# Cer 17:0;O2/28:0

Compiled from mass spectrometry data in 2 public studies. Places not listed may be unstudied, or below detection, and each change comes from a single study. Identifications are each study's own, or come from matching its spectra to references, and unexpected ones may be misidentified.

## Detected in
* ear skin (Mus musculus) — 2 studies

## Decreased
* Spade vs wild type at 4 weeks, in ear skin of mice at 4 weeks of age: 9.2× (n=3)
* Spade vs wild type at 8 weeks, in ear skin of mice at 8 weeks of age: 9.4× (n=4)
* Spade vs wild type at 10 weeks, in ear skin of mice at 10 weeks of age: 14× (n=3)